== DNA polymerase nu (POLN), Homo sapiens [Q7Z5Q5] ==

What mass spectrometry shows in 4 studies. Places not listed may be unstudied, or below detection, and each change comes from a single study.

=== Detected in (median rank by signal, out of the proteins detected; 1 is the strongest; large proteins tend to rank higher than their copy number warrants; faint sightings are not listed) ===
• hCMEC/D3 cells: no. 590 of 3200 (1 study)
• Mast97 cells: no. 2100 of 8700 (1 study)
• MAST109 cells: no. 2600 of 8700 (1 study)
• KCNR cells: no. 3400 of 8700 (1 study)

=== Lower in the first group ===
• human NCI-H1944 lung adenocarcinoma cells | IFN-γ (24 h) vs no IFN-γ, both with PTP4A1 siRNA | 1.4× (n=3)

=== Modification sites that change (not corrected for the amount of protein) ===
• T160 and/or Y161 phosphorylation (Q7Z5Q5): human pluripotent stem cells differentiating into cerebral organoids | 8 days vs 0 min of differentiation | 1.5× lower (n=4)